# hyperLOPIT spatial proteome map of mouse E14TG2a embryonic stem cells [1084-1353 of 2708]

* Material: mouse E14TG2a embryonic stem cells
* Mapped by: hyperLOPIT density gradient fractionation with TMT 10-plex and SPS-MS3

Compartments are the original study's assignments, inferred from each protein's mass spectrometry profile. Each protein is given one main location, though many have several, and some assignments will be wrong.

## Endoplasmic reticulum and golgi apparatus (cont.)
Gene	Description	Note
Rtn1	Reticulon-1	
Rtn4	Reticulon-4	
Rusf1	RUS family member 1	
Sacm1l	Phosphatidylinositol-3-phosphatase SAC1	
Saraf	Store-operated calcium entry-associated regulatory factor	
Saysd1	SAYSvFN domain-containing protein 1	
Sc5d	Lathosterol oxidase	
Scd2	Stearoyl-CoA desaturase 2	
Scfd1	Sec1 family domain-containing protein 1	
Scfd2	Sec1 family domain-containing protein 2	
Sdf2	Stromal cell-derived factor 2	annotated in UniProt as secreted
Sdf2l1	Stromal cell-derived factor 2-like protein 1	
Sdf4	45 kDa calcium-binding protein	
Sec11a	Signal peptidase complex catalytic subunit SEC11A	
Sec11c	Signal peptidase complex catalytic subunit SEC11C	
Sec22b	Vesicle-trafficking protein SEC22b	
Sec61a1	Protein transport protein Sec61 subunit alpha isoform 1	
Sec61b	Protein transport protein Sec61 subunit beta	
Sec62	Translocation protein SEC62	
Sec63	Translocation protein SEC63 homolog	
Sel1l	Protein sel-1 homolog 1	
Selenof	Selenoprotein F	
Selenok	Selenoprotein K	
Selenos	Selenoprotein S	
Serpinh1	Serpin H1	
Sgpl1	Sphingosine-1-phosphate lyase 1	
Sigmar1	Sigma non-opioid intracellular receptor 1	
Sil1	Nucleotide exchange factor SIL1	
Slc27a1	Long-chain fatty acid transport protein 1	annotated in UniProt as cell membrane and mitochondrion
Slc27a2	Long-chain fatty acid transport protein 2	
Slc27a4	Long-chain fatty acid transport protein 4	
Slc30a5	Proton-coupled zinc antiporter SLC30A5	
Slc33a1	Acetyl-coenzyme A transporter 1	
Slc35a3	UDP-N-acetylglucosamine transporter	
Slc38a10	Solute carrier family 38 member 10	
Slc39a7	Zinc transporter SLC39A7	
Slmap	Sarcolemmal membrane-associated protein	
Smpd2	Sphingomyelin phosphodiesterase 2	annotated in UniProt as cell membrane
Snx14	Sorting nexin-14	annotated in UniProt as lysosome and late endosome membrane
Soat1	Sterol O-acyltransferase 1	
Spcs1	Signal peptidase complex subunit 1	
Spcs2	Signal peptidase complex subunit 2	
Sptlc1	Serine palmitoyltransferase 1	
Sptlc2	Serine palmitoyltransferase 2	
Sqle	Squalene monooxygenase	
Srpra	Signal recognition particle receptor subunit alpha	
Srprb	Signal recognition particle receptor subunit beta	
Ssr1	Translocon-associated protein subunit alpha	
Ssr3	Translocon-associated protein subunit gamma	
Ssr4	Translocon-associated protein subunit delta	
Stim1	Stromal interaction molecule 1	
Stt3a	Dolichyl-diphosphooligosaccharide--protein glycosyltransferase subunit STT3A	
Stt3b	Dolichyl-diphosphooligosaccharide--protein glycosyltransferase subunit STT3B	
Stx18	Syntaxin-18	
Sumf2	Inactive C-alpha-formylglycine-generating enzyme 2	
Syvn1	E3 ubiquitin-protein ligase synoviolin	
Tapt1	Transmembrane anterior posterior transformation protein 1	annotated in UniProt as cytoplasm and cytoskeleton
Tbl2	Transducin beta-like protein 2	
Tecr	Very-long-chain enoyl-CoA reductase	
Tex2	Testis-expressed protein 2	
Them6	Protein THEM6	annotated in UniProt as secreted
Tm2d3	TM2 domain-containing protein 3	
Tm7sf2	Delta(14)-sterol reductase TM7SF2	
Tm9sf3	Transmembrane 9 superfamily member 3	
Tmco1	Calcium load-activated calcium channel	
Tmed1	Transmembrane emp24 domain-containing protein 1	
Tmed10	Transmembrane emp24 domain-containing protein 10	
Tmed4	Transmembrane emp24 domain-containing protein 4	
Tmed5	Transmembrane emp24 domain-containing protein 5	
Tmed9	Transmembrane emp24 domain-containing protein 9	
Tmem109	Voltage-gated monoatomic cation channel TMEM109	
Tmem115	Transmembrane protein 115	
Tmem120a	Transmembrane protein 120A	
Tmem131	Transmembrane protein 131	
Tmem147	BOS complex subunit TMEM147	
Tmem167a	Protein kish-A	
Tmem205	Transmembrane protein 205	
Tmem214	Transmembrane protein 214	
Tmem245	Transmembrane protein 245	
Tmem33	Transmembrane protein 33	
Tmem38b	Trimeric intracellular cation channel type B	
Tmem41a	Transmembrane protein 41A	
Tmem41b	Transmembrane protein 41B	
Tmtc3	Protein O-mannosyl-transferase TMTC3	
Tmx1	Thioredoxin-related transmembrane protein 1	
Tmx2	Thioredoxin-related transmembrane protein 2	
Tmx3	Protein disulfide-isomerase TMX3	
Tmx4	Thioredoxin-related transmembrane protein 4	
Tor1a	Torsin-1A	
Tor1b	Torsin-1B	
Tor3a	Torsin-3A	
Trim59	Tripartite motif-containing protein 59	
Trp53i11	Tumor protein p53-inducible protein 11	
Tusc3	Dolichyl-diphosphooligosaccharide--protein glycosyltransferase subunit TUSC3	
Twsg1	Twisted gastrulation protein homolog 1	annotated in UniProt as secreted
Txndc12	Thioredoxin domain-containing protein 12	
Txndc15	Thioredoxin domain-containing protein 15	annotated in UniProt as cell projection and cilium membrane
Txndc5	Thioredoxin domain-containing protein 5	
Tyw1	S-adenosyl-L-methionine-dependent tRNA 4-demethylwyosine synthase TYW1	
Ube2g2	Ubiquitin-conjugating enzyme E2 G2	
Ube2j1	Ubiquitin-conjugating enzyme E2 J1	
Ubxn4	UBX domain-containing protein 4	
Ufc1	Ubiquitin-fold modifier-conjugating enzyme 1	
Ufl1	E3 UFM1-protein ligase 1	
Ufm1	Ubiquitin-fold modifier 1	annotated in UniProt as nucleus and cytoplasm
Ufsp2	Ufm1-specific protease 2	
Uggt1	UDP-glucose:glycoprotein glucosyltransferase 1	
Use1	Vesicle transport protein USE1	
Usp33	Ubiquitin carboxyl-terminal hydrolase 33	annotated in UniProt as cytoplasm and perinuclear region
Vapb	Vesicle-associated membrane protein-associated protein B	
Vkorc1	Vitamin K epoxide reductase complex subunit 1	
Vma12	Vacuolar ATPase assembly protein VMA12	
Vma21	Vacuolar ATPase assembly integral membrane protein Vma21	
Vma22	Vacuolar ATPase assembly protein VMA22	
Vrk2	Serine/threonine-protein kinase VRK2	
Wdr83os	PAT complex subunit Asterix	
Wfs1	Wolframin	
Wwox	WW domain-containing oxidoreductase	
Xxylt1	Xyloside xylosyltransferase 1	
Yif1a	Protein YIF1A	
Yipf5	Protein YIPF5	
Zdhhc13	Palmitoyltransferase ZDHHC13	
Zdhhc17	Palmitoyltransferase ZDHHC17	
Zdhhc24	Probable palmitoyltransferase ZDHHC24	
Zdhhc3	Palmitoyltransferase ZDHHC3	
Zdhhc6	Palmitoyltransferase ZDHHC6	
Zfpl1	Zinc finger protein-like 1	
Zfyve27	Protrudin	
Zw10	Centromere/kinetochore protein zw10 homolog	

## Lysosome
Gene name	Name	Note
Abcb6	ATP-binding cassette sub-family B member 6	
Acp2	Lysosomal acid phosphatase	
Asah1	Acid ceramidase	
Atp6v0a4	V-type proton ATPase 116 kDa subunit a 4	annotated in UniProt as apical cell membrane and basolateral cell membrane
Atp8a1	Phospholipid-transporting ATPase IA	annotated in UniProt as cytoplasmic vesicle and secretory vesicle
Atraid	All-trans retinoic acid-induced differentiation factor	
Borcs5	BLOC-1-related complex subunit 5	
Clcn6	H(+)/Cl(-) exchange transporter 6	
Cln5	Bis(monoacylglycero)phosphate synthase CLN5	
Ctbs	Di-N-acetylchitobiase	
Ctsa	Lysosomal protective protein	
Ctsb	Cathepsin B	
Ctsc	Dipeptidyl peptidase 1	
Ctsd	Cathepsin D	
Ctsf	Cathepsin F	
Ctsl	Procathepsin L	
Ctsz	Cathepsin Z	
Dnase2	Deoxyribonuclease-2-alpha	
Dpp7	Dipeptidyl peptidase 2	
Epdr1	Mammalian ependymin-related protein 1	
Fuca1	Tissue alpha-L-fucosidase	
Fuca2	Plasma alpha-L-fucosidase	annotated in UniProt as secreted
Gaa	Lysosomal alpha-glucosidase	
Galc	Galactocerebrosidase	
Gba1	Lysosomal acid glucosylceramidase	
Gla	Alpha-galactosidase A	
Gm2a	Ganglioside GM2 activator	
Gns	N-acetylglucosamine-6-sulfatase	
Grn	Progranulin	
Gusb	Beta-glucuronidase	
Hexa	Beta-hexosaminidase subunit alpha	
Hexb	Beta-hexosaminidase subunit beta	
Ifi30	Gamma-interferon-inducible lysosomal thiol reductase	
Lamp2	Lysosome-associated membrane glycoprotein 2	
Lamtor1	Ragulator complex protein LAMTOR1	
Lamtor3	Ragulator complex protein LAMTOR3	
Lgmn	Legumain	
Lipa	Lysosomal acid lipase/cholesteryl ester hydrolase	
Lmbrd1	Lysosomal cobalamin transport escort protein LMBD1	
Lysmd4	LysM and putative peptidoglycan-binding domain-containing protein 4	
Man2b1	Lysosomal alpha-mannosidase	
Manba	Beta-mannosidase	
Mfsd1	Lysosomal dipeptide transporter MFSD1	
Myof	Myoferlin	annotated in UniProt as cell membrane and nucleus
Naga	Alpha-N-acetylgalactosaminidase	
Nagpa	N-acetylglucosamine-1-phosphodiester alpha-N-acetylglucosaminidase	annotated in UniProt as Golgi
Neu1	Sialidase-1	
Npc1	NPC intracellular cholesterol transporter 1	
Npc2	NPC intracellular cholesterol transporter 2	
Pi4k2a	Phosphatidylinositol 4-kinase type 2-alpha	
Pip4p1	Type 1 phosphatidylinositol 4,5-bisphosphate 4-phosphatase	
Pip4p2	Type 2 phosphatidylinositol 4,5-bisphosphate 4-phosphatase	
Pla2g15	Lysosomal phospholipase A and acyltransferase	
Plbd2	Putative phospholipase B-like 2	
Pld3	5'-3' exonuclease PLD3	
Ppt1	Palmitoyl-protein thioesterase 1	
Ppt2	Lysosomal thioesterase PPT2	
Prcp	Lysosomal Pro-X carboxypeptidase	
Psap	Prosaposin	
Rmc1	Regulator of MON1-CCZ1 complex	
Scarb2	Lysosome membrane protein 2	
Scpep1	Retinoid-inducible serine carboxypeptidase	annotated in UniProt as secreted
Siae	Sialate O-acetylesterase	
Sidt2	SID1 transmembrane family member 2	
Slc11a2	Natural resistance-associated macrophage protein 2	
Slc12a9	Solute carrier family 12 member 9	
Slc17a5	Sialin	
Slc35f2	Solute carrier family 35 member F2	
Slc38a7	Sodium-coupled neutral amino acid transporter 7	
Spns1	Protein spinster homolog 1	
Stx7	Syntaxin-7	
Tm7sf3	Transmembrane 7 superfamily member 3	annotated in UniProt as cell membrane
Tmem106b	Transmembrane protein 106B	
Tmem59	Transmembrane protein 59	
Tmem63a	Mechanosensitive cation channel TMEM63A	
Tmem87a	Transmembrane protein 87A	annotated in UniProt as cell membrane and Golgi
Tpp1	Tripeptidyl-peptidase 1	
Tspan6	Tetraspanin-6	
Vamp7	Vesicle-associated membrane protein 7	

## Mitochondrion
Gene	Protein name	Note
Aars2	Alanine--tRNA ligase, mitochondrial	
Abcb7	Iron-sulfur clusters transporter ABCB7, mitochondrial	
Abcb8	Mitochondrial potassium channel ATP-binding subunit	
Abhd10	Palmitoyl-protein thioesterase ABHD10, mitochondrial	
Abhd11	sn-1-specific diacylglycerol lipase ABHD11	
Acaa2	3-ketoacyl-CoA thiolase, mitochondrial	
Acad10	Acyl-CoA dehydrogenase family member 10	
Acad8	Isobutyryl-CoA dehydrogenase, mitochondrial	
Acad9	Complex I assembly factor ACAD9, mitochondrial	
Acadl	Long-chain specific acyl-CoA dehydrogenase, mitochondrial	
Acadm	Medium-chain specific acyl-CoA dehydrogenase, mitochondrial	
Acads	Short-chain specific acyl-CoA dehydrogenase, mitochondrial	
Acadsb	Short/branched chain specific acyl-CoA dehydrogenase, mitochondrial	
Acadvl	Very long-chain specific acyl-CoA dehydrogenase, mitochondrial	
Acat1	Acetyl-CoA acetyltransferase, mitochondrial	
Aco2	Aconitate hydratase, mitochondrial	
Acot13	Acyl-coenzyme A thioesterase 13	
Acot9	Acyl-coenzyme A thioesterase 9, mitochondrial	
Acp6	Lysophosphatidic acid phosphatase type 6	
Acsf2	Medium-chain acyl-CoA ligase ACSF2, mitochondrial	
Acss1	Acetyl-coenzyme A synthetase 2-like, mitochondrial	
Adck1	AarF domain-containing protein kinase 1	
Afg3l1	Mitochondrial inner membrane m-AAA protease component AFG3L1	
Afg3l2	Mitochondrial inner membrane m-AAA protease component AFG3L2	
Agk	Acylglycerol kinase, mitochondrial	
Aifm1	Apoptosis-inducing factor 1, mitochondrial	
Ak2	Adenylate kinase 2, mitochondrial	
Ak3	GTP:AMP phosphotransferase AK3, mitochondrial	
Ak4	Adenylate kinase 4, mitochondrial	
Akap1	A-kinase anchor protein 1, mitochondrial	
Aldh1b1	Aldehyde dehydrogenase X, mitochondrial	
Aldh2	Aldehyde dehydrogenase, mitochondrial	
Aldh4a1	Delta-1-pyrroline-5-carboxylate dehydrogenase, mitochondrial	
Aldh5a1	Succinate-semialdehyde dehydrogenase, mitochondrial	
Aldh6a1	Methylmalonate-semialdehyde/malonate-semialdehyde dehydrogenase [acylating], mitochondrial	
Aldh7a1	Alpha-aminoadipic semialdehyde dehydrogenase	
Aldh8a1	2-aminomuconic semialdehyde dehydrogenase	annotated in UniProt as cytoplasm
Amt	Aminomethyltransferase, mitochondrial	
Apoo	MICOS complex subunit Mic26	
Apool	MICOS complex subunit Mic27	
Armc1	Armadillo repeat-containing protein 1	
Armc10	Armadillo repeat-containing protein 10	
Armcx2	Armadillo repeat-containing X-linked protein 2	
Atad1	Outer mitochondrial transmembrane helix translocase	
Atad3a	ATPase family AAA domain-containing protein 3A	
Atp5f1a	ATP synthase F(1) complex subunit alpha, mitochondrial	
Atp5f1b	ATP synthase F(1) complex catalytic subunit beta, mitochondrial	
Atp5f1c	ATP synthase F(1) complex subunit gamma, mitochondrial	
Atp5f1d	ATP synthase F(1) complex subunit delta, mitochondrial	
Atp5f1e	ATP synthase F(1) complex subunit epsilon, mitochondrial	
Atp5if1	ATPase inhibitor, mitochondrial	
Atp5me	ATP synthase F(0) complex subunit e, mitochondrial	
Atp5mf	ATP synthase F(0) complex subunit f, mitochondrial	
Atp5mg	ATP synthase F(0) complex subunit g, mitochondrial	
Atp5mk	ATP synthase F(0) complex subunit k, mitochondrial	
Atp5pb	ATP synthase peripheral stalk subunit b, mitochondrial	
Atp5pd	ATP synthase peripheral stalk subunit d, mitochondrial	
Atp5pf	ATP synthase peripheral stalk subunit F6, mitochondrial	
Atp5po	ATP synthase peripheral stalk subunit OSCP, mitochondrial	
Atpaf1	ATP synthase mitochondrial F1 complex assembly factor 1	
Atpaf2	ATP synthase mitochondrial F1 complex assembly factor 2	
Auh	Methylglutaconyl-CoA hydratase, mitochondrial	